Title: Candida albicans PET9, ADP/ATP translocase

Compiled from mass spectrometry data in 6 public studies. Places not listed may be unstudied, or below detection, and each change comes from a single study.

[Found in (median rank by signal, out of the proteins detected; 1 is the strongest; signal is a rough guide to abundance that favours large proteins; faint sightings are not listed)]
bone marrow-derived macrophages (Mus musculus with Candida albicans); #63 of 9300 (1 study)
cultured cells; #80 of 3600 (3 studies, 24 to 94)

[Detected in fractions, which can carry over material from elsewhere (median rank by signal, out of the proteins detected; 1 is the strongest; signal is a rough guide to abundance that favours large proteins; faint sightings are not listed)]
cultured cells, mitochondria; #9 of 2000 (1 study)
biofilm, extracellular vesicles; #38 of 400 (1 study)

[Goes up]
Spider medium vs YNB minimal medium, in Candida albicans SC5314 cells: 1.7x (n=4)

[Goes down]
15 min copper stress vs before copper, wild type, in Candida albicans cells: 1.5x (n=3)